## Small molecules in raw cucumber (Cucumis sativus) by LC-MS/MS

Raw cucumber fruit was extracted with ethanol and analysed by reversed-phase liquid chromatography with tandem mass spectrometry in positive ion mode. Compounds were named by matching fragment spectra against public spectral libraries, which favours well-ionising molecules with reference spectra.

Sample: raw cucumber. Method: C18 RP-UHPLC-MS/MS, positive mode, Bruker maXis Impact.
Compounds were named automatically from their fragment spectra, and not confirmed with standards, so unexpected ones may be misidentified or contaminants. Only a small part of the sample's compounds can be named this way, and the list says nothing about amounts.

- Citrulline
- N6-Succinyladenosine
- Phenylalanine
- Tryptophan
- Tyrosine

Citrulline, an amino acid named after the watermelon genus, accumulates in fruits of the gourd family. The other identifications are mostly common aromatic amino acids.